Dmel\CG8915, FI18001p1, Drosophila melanogaster [Q9VX63]

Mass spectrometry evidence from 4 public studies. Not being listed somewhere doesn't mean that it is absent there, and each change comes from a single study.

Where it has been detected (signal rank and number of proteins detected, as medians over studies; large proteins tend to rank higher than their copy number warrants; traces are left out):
prepupa [#3400 of 6900 (1 study)]

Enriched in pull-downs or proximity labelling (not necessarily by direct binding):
meta-loop anchor L24_A28 DNA vs control DNA pull-down — DNA pull-downs of in vitro assembled chromatin from Drosophila melanogaster embryo extract incubated with adult head nuclear extract — 2.1x (n=3)
Armi KA mutant IP vs control IP — immunoprecipitates from DTME-crosslinked ovaries of Drosophila melanogaster — quantified only in Armi KA IP (n=3)
UV crosslinked vs non-crosslinked — oligo-dT polyA+ RNA pull-downs from Drosophila S2 cells — 20x (n=3)